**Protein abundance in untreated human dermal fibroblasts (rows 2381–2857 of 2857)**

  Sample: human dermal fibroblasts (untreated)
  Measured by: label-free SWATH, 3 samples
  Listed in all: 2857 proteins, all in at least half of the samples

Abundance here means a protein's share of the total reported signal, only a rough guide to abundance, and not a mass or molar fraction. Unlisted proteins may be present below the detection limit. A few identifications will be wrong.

gene name	protein id	amount (ppm)
THUMPD1	Q9NXG2	13
SUMO2	P61956	13
SCYL2	Q6P3W7	13
PPM1A	P35813	13
CPQ	Q9Y646	13
OSBPL5	Q9H0X9	13
CHERP	Q8IWX8	13
INTS1	Q8N201	13
ZFPL1	O95159	13
LYN	P07948	13
PREB	Q9HCU5	13
QPRT	Q15274	13
PIGK	Q92643	13
ZRANB2	O95218	13
FBXO7	Q9Y3I1	13
SYNPO	Q8N3V7	13
NIF3L1	Q9GZT8	13
LGMN	Q99538	13
HRG	P04196	13
PPP1R9B	Q96SB3	13
UHRF1	Q96T88	13
KLC4	Q9NSK0	13
NHERF1	O14745	13
SHC1	P29353	13
KRT8	P05787	13
YIPF5	Q969M3	13
RABGGTA	Q92696	13
CHID1	Q9BWS9	13
DSG2	Q14126	13
CERT1	Q9Y5P4	13
RRM2B	Q7LG56	13
LRCH1	Q9Y2L9	13
TRMT5	Q32P41	13
TRAPPC4	Q9Y296	13
NT5DC1	Q5TFE4	13
MPHOSPH10	O00566	13
GGCT	O75223	13
XPO5	Q9HAV4	13
KGD4	P82909	13
LACTB	P83111	13
DCAF1	Q9Y4B6	13
GRIPAP1	Q4V328	13
FAF1	Q9UNN5	13
NARS2	Q96I59	13
WFS1	O76024	13
U2SURP	O15042	13
PITHD1	Q9GZP4	12
UBXN7	O94888	12
ABCC1	P33527	12
ERBIN	Q96RT1	12
NUP188	Q5SRE5	12
NEU1	Q99519	12
NUDT16	Q96DE0	12
MYO1A	Q9UBC5	12
IDE	P14735	12
HYI	Q5T013	12
TAOK1	Q7L7X3	12
IRS4	O14654	12
LANCL2	Q9NS86	12
CDKN2AIP	Q9NXV6	12
TNS1	Q9HBL0	12
CNOT3	O75175	12
ITGB5	P18084	12
SKIC8	Q9GZS3	12
ATP5PF	P18859	12
SH3BP4	Q9P0V3	12
SNAPIN	O95295	12
EIF2AK4	Q9P2K8	12
THOC5	Q13769	12
MUC2	Q02817	12
DNMT1	P26358	12
XRN1	Q8IZH2	12
GAK	O14976	12
IDH3B	O43837	12
FAP	Q12884	12
FTO	Q9C0B1	12
NAA20	P61599	12
MIA3	Q5JRA6	12
NR3C1	P04150	12
BRCC3	P46736	12
PDK1	Q15118	12
PCNT	O95613	12
SLAIN2	Q9P270	12
EIPR1	Q53HC9	12
INPPL1	O15357	12
DOCK11	Q5JSL3	12
MON2	Q7Z3U7	12
RBBP4	Q09028	12
MRPL22	Q9NWU5	12
GUK1	Q16774	12
QRICH1	Q2TAL8	12
MCCC2	Q9HCC0	12
NCKIPSD	Q9NZQ3	12
PNPO	Q9NVS9	12
TBL1XR1	Q9BZK7	12
SMPD4	Q9NXE4	12
SCAMP1	O15126	12
PSMG2	Q969U7	11
RASA3	Q14644	11
CAVIN2	O95810	11
NXF1	Q9UBU9	11
FABP3	P05413	11
SPRYD4	Q8WW59	11
TUBGCP3	Q96CW5	11
ARFGEF1	Q9Y6D6	11
BLOC1S3	Q6QNY0	11
LAS1L	Q9Y4W2	11
EPS15	P42566	11
TOMM22	Q9NS69	11
POF1B	Q8WVV4	11
COL7A1	Q02388	11
RALY	Q9UKM9	11
IAH1	Q2TAA2	11
NCDN	Q9UBB6	11
CST3	P01034	11
PPAT	Q06203	11
CTPS2	Q9NRF8	11
BSDC1	Q9NW68	11
PRKAB2	O43741	11
SPIRE1	Q08AE8	11
GALM	Q96C23	11
NCAPG2	Q86XI2	11
RB1	P06400	11
NT5DC2	Q9H857	11
ERLEC1	Q96DZ1	11
MCMBP	Q9BTE3	11
CDC23	Q9UJX2	11
MAOA	P21397	11
SPART	Q8N0X7	11
GMDS	O60547	11
STAMBP	O95630	11
S100A8	P05109	11
OGFR	Q9NZT2	11
CPSF1	Q10570	11
ABHD12	Q8N2K0	11
INA	Q16352	11
ITPR3	Q14573	11
UBE3C	Q15386	11
PLCD1	P51178	11
PPP1R14B	Q96C90	11
SLC33A1	O00400	10
KIF11	P52732	10
GRN	P28799	10
ABI2	Q9NYB9	10
GTF2F1	P35269	10
POLDIP3	Q9BY77	10
NACC1	Q96RE7	10
P3H2	Q8IVL5	10
ARSA	P15289	10
LOXL2	Q9Y4K0	10
MAP4K4	O95819	10
SETD3	Q86TU7	10
RFC2	P35250	10
PPT1	P50897	10
KIAA0930	Q6ICG6	10
TRAPPC1	Q9Y5R8	10
TM9SF1	O15321	10
TRIM56	Q9BRZ2	10
QSOX1	O00391	10
PATJ	Q8NI35	10
ATP5MF	P56134	10
SMARCA5	O60264	10
STX17	P56962	10
ELP2	Q6IA86	10
SMN1	Q16637	10
SMCHD1	A6NHR9	9.9
TMEM106B	Q9NUM4	9.9
NELFA	Q9H3P2	9.9
SQSTM1	Q13501	9.9
ELAC2	Q9BQ52	9.9
NOC2L	Q9Y3T9	9.9
BTF3L4	Q96K17	9.8
TIMM13	Q9Y5L4	9.8
XRCC1	P18887	9.8
MAP3K5	Q99683	9.8
NDUFS6	O75380	9.8
MAVS	Q7Z434	9.8
VPS37A	Q8NEZ2	9.7
CRYZL1	O95825	9.7
RPLP0	P05388	9.7
UMOD	P07911	9.7
MRRF	Q96E11	9.6
MGLL	Q99685	9.6
RABEP1	Q15276	9.6
UAP1L1	Q3KQV9	9.6
RABAC1	Q9UI14	9.5
PSME3IP1	Q9GZU8	9.5
COG4	Q9H9E3	9.5
ZC3H7B	Q9UGR2	9.5
ATP6AP2	O75787	9.5
PAXX	Q9BUH6	9.5
EXOSC7	Q15024	9.5
HECTD3	Q5T447	9.5
DBT	P11182	9.4
POLDIP2	Q9Y2S7	9.4
TIAM1	Q13009	9.4
EMG1	Q92979	9.3
TTC5	Q8N0Z6	9.3
MCRIP1	C9JLW8	9.3
ATXN3	P54252	9.3
FNDC3A	Q9Y2H6	9.3
CDV3	Q9UKY7	9.3
SESN2	P58004	9.2
PLCG2	P16885	9.2
SEC24B	O95487	9.2
ZFAND1	Q8TCF1	9.2
ALDH6A1	Q02252	9.2
HPF1	Q9NWY4	9.2
TEX264	Q9Y6I9	9.1
SNRNP40	Q96DI7	9.1
CBL	P22681	9
DENND3	A2RUS2	9
HIBCH	Q6NVY1	9
LYAR	Q9NX58	9
GATB	O75879	9
VPS35L	Q7Z3J2	9
TRMT10C	Q7L0Y3	8.9
LCLAT1	Q6UWP7	8.9
HMCES	Q96FZ2	8.9
PKP2	Q99959	8.9
SEC22A	Q96IW7	8.9
STBD1	O95210	8.9
ABCC4	O15439	8.9
TRIM32	Q13049	8.9
CUL1	Q13616	8.8
MAP3K21	Q5TCX8	8.7
DIAPH2	O60879	8.7
NUDT9	Q9BW91	8.7
HOMER1	Q86YM7	8.7
PXDN	Q92626	8.7
TAF15	Q92804	8.6
PLCB4	Q15147	8.6
LACTB2	Q53H82	8.6
ABCD1	P33897	8.6
GLTP	Q9NZD2	8.6
GNPAT	O15228	8.6
GEMIN5	Q8TEQ6	8.5
KLC2	Q9H0B6	8.5
ZW10	O43264	8.4
SYAP1	Q96A49	8.4
ZFR	Q96KR1	8.4
DCAF8	Q5TAQ9	8.4
PARD3	Q8TEW0	8.4
RANBP9	Q96S59	8.4
WDR6	Q9NNW5	8.3
MRPL27	Q9P0M9	8.3
PLK1	P53350	8.3
NMT2	O60551	8.3
ATG9A	Q7Z3C6	8.2
AKAP11	Q9UKA4	8.2
LARP7	Q4G0J3	8.2
SPC24	Q8NBT2	8.2
DHX38	Q92620	8.2
VIPAS39	Q9H9C1	8.1
SMU1	Q2TAY7	8.1
NAA16	Q6N069	8.1
PXK	Q7Z7A4	8.1
DDX18	Q9NVP1	8.1
TSC1	Q92574	8.1
ACACA	Q13085	8.1
VPS11	Q9H270	8.1
MYEF2	Q9P2K5	8
PRPF39	Q86UA1	8
RPRD2	Q5VT52	8
MRPL58	Q14197	8
SLC12A9	Q9BXP2	8
CYP51A1	Q16850	8
FAR1	Q8WVX9	8
PCCA	P05165	8
EIF2D	P41214	7.9
ILKAP	Q9H0C8	7.9
ERCC4	Q92889	7.9
BCAS1	O75363	7.9
DCP1A	Q9NPI6	7.9
SLC25A22	Q9H936	7.9
ATP6V1B1	P15313	7.9
ALDH3A2	P51648	7.8
CRELD2	Q6UXH1	7.8
RBM28	Q9NW13	7.8
CIAO1	O76071	7.8
VPS26C	O14972	7.8
DDX47	Q9H0S4	7.8
PNPT1	Q8TCS8	7.7
GNB1L	Q9BYB4	7.7
TSPYL5	Q86VY4	7.7
LDLRAP1	Q5SW96	7.7
COMMD8	Q9NX08	7.7
CRNKL1	Q9BZJ0	7.7
ARAF	P10398	7.6
CDK5	Q00535	7.6
HK3	P52790	7.6
EML1	O00423	7.5
BASP1	P80723	7.5
SMARCA4	P51532	7.5
ARIH2	O95376	7.4
STAG1	Q8WVM7	7.4
ARID2	Q68CP9	7.3
PAAF1	Q9BRP4	7.3
UBE4B	O95155	7.3
ACSF2	Q96CM8	7.3
IGF2BP3	O00425	7.3
SUPT20H	Q8NEM7	7.3
PGM2L1	Q6PCE3	7.3
APBB1IP	Q7Z5R6	7.2
TP53BP2	Q13625	7.2
TBK1	Q9UHD2	7.2
IFIT1	P09914	7.1
SIRT2	Q8IXJ6	7.1
MRTO4	Q9UKD2	7.1
PUM3	Q15397	7.1
PRKCG	P05129	7.1
NEK1	Q96PY6	7.1
SIPA1L1	O43166	7.1
KRT6A	P02538	7.1
RETN	Q9HD89	7
SYMPK	Q92797	7
TST	Q16762	7
TMEM165	Q9HC07	7
LARS2	Q15031	7
ANKS1A	Q92625	7
UPF2	Q9HAU5	6.9
YTHDC2	Q9H6S0	6.8
TSFM	P43897	6.8
BAIAP2	Q9UQB8	6.8
POP1	Q99575	6.8
NADSYN1	Q6IA69	6.7
BUD31	P41223	6.6
ATG5	Q9H1Y0	6.6
PTPN3	P26045	6.6
NAV1	Q8NEY1	6.6
REPS1	Q96D71	6.6
FNBP4	Q8N3X1	6.6
GIGYF1	O75420	6.5
AEBP1	Q8IUX7	6.5
GNL3	Q9BVP2	6.5
SELENOO	Q9BVL4	6.5
SARM1	Q6SZW1	6.4
STXBP2	Q15833	6.4
TJP2	Q9UDY2	6.4
EP400	Q96L91	6.3
RRP15	Q9Y3B9	6.3
CHUK	O15111	6.3
INTS3	Q68E01	6.3
RASSF8	Q8NHQ8	6.2
METTL3	Q86U44	6.2
WDR48	Q8TAF3	6.2
RPAP3	Q9H6T3	6.1
PDS5B	Q9NTI5	6.1
PTCD1	O75127	6.1
IRS1	P35568	6.1
NELFB	Q8WX92	6.1
CDC5L	Q99459	6
CPS1	P31327	6
RBM26	Q5T8P6	6
TBC1D9B	Q66K14	6
GPSM1	Q86YR5	5.9
SLC38A10	Q9HBR0	5.9
MCCC1	Q96RQ3	5.9
QSOX2	Q6ZRP7	5.9
ATP5IF1	Q9UII2	5.8
CARMIL1	Q5VZK9	5.8
PAK1	Q13153	5.8
NIPBL	Q6KC79	5.8
SAMD4B	Q5PRF9	5.8
SHROOM1	Q2M3G4	5.7
MYO1G	B0I1T2	5.7
TRIM26	Q12899	5.7
ZNF428	Q96B54	5.5
GNL2	Q13823	5.5
DHX16	O60231	5.5
LATS2	Q9NRM7	5.5
VGF	O15240	5.5
OAS3	Q9Y6K5	5.5
PPP1R3D	O95685	5.4
ALS2	Q96Q42	5.4
STARD13	Q9Y3M8	5.4
EFEMP1	Q12805	5.4
ESAM	Q96AP7	5.4
PRPF38A	Q8NAV1	5.3
PPP1R21	Q6ZMI0	5.3
NPM3	O75607	5.3
ARHGAP45	Q92619	5.2
MRPS18B	Q9Y676	5.2
USP19	O94966	5.1
UNC13D	Q70J99	5.1
VPS18	Q9P253	5.1
RALGAPA2	Q2PPJ7	5
WDR5	P61964	5
LRFN1	Q9P244	4.8
KATNB1	Q9BVA0	4.8
RALGPS2	Q86X27	4.8
AARS2	Q5JTZ9	4.8
AGAP3	Q96P47	4.8
CLPTM1	O96005	4.8
MTX1	Q13505	4.8
MRPS11	P82912	4.7
WRNIP1	Q96S55	4.7
GATAD2B	Q8WXI9	4.7
GATAD2A	Q86YP4	4.7
QTRT1	Q9BXR0	4.7
TJAP1	Q5JTD0	4.7
DPYD	Q12882	4.6
EFR3A	Q14156	4.6
PARG	Q86W56	4.5
SRPK1	Q96SB4	4.5
RFC1	P35251	4.5
MCAT	Q8IVS2	4.5
C8orf33	Q9H7E9	4.4
RAF1	P04049	4.4
NDUFA6	P56556	4.3
TIMM8A	O60220	4.3
RNF40	O75150	4.3
PSMD10	O75832	4.3
RHOA	P61586	4.3
INTS13	Q9NVM9	4.3
POLR1A	O95602	4.3
ARHGAP27	Q6ZUM4	4.3
MOCS3	O95396	4.3
ZNF593	O00488	4.2
ANK1	P16157	4.2
POGLUT2	Q6UW63	4.2
PDHX	O00330	4.1
SFSWAP	Q12872	4.1
F11R	Q9Y624	4.1
BCR	P11274	4.1
MGAM	O43451	4
BIN2	Q9UBW5	4
PTK2B	Q14289	4
RREB1	Q92766	4
IQGAP3	Q86VI3	4
PTPN6	P29350	4
WDR55	Q9H6Y2	3.9
TXNRD2	Q9NNW7	3.9
MPO	P05164	3.8
R3HDM2	Q9Y2K5	3.8
DPM3	Q9P2X0	3.7
MCAM	P43121	3.7
SCRN2	Q96FV2	3.6
TP53BP1	Q12888	3.6
PQBP1	O60828	3.6
AHCYL2	Q96HN2	3.6
INTS7	Q9NVH2	3.6
NID2	Q14112	3.6
FAM83G	A6ND36	3.6
RBM27	Q9P2N5	3.6
TRIM33	Q9UPN9	3.5
SLMAP	Q14BN4	3.4
DYNLT1	P63172	3.3
MOCOS	Q96EN8	3.1
NELFE	P18615	3.1
AKAP9	Q99996	3.1
SHMT1	P34896	3.1
NR2C2	P49116	3
MAEA	Q7L5Y9	2.9
RBM15	Q96T37	2.9
BTAF1	O14981	2.9
KRT16	P08779	2.8
MARK2	Q7KZI7	2.8
CDCP1	Q9H5V8	2.8
HECTD4	Q9Y4D8	2.8
UTP20	O75691	2.8
GATM	P50440	2.7
FAM53B	Q14153	2.7
PYM1	Q9BRP8	2.7
MED23	Q9ULK4	2.7
INTS5	Q6P9B9	2.7
ZNF185	O15231	2.6
PPIP5K2	O43314	2.5
PLS1	Q14651	2.1
YEATS2	Q9ULM3	2.1
CFI	P05156	1.8
ZBTB21	Q9ULJ3	1.8
ATRN	O75882	1.6
MRM3	Q9HC36	1.2
LRCH3	Q96II8	1.1
IRF2BP2	Q7Z5L9	1
WDR37	Q9Y2I8	0.75